# Labeo rohita Bifunctional epoxide hydrolase 2 (ROHU_015251) [A0A498NP55]

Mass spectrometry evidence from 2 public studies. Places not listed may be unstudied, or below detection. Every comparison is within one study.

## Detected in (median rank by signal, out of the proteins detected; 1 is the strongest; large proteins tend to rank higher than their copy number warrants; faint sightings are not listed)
* intestine; rank 260 of 2000 (1 study)
* kidney (Labeo rohita with Edwardsiella tarda); rank 240 of 660 (1 study)
* kidney; rank 350 of 820 (1 study)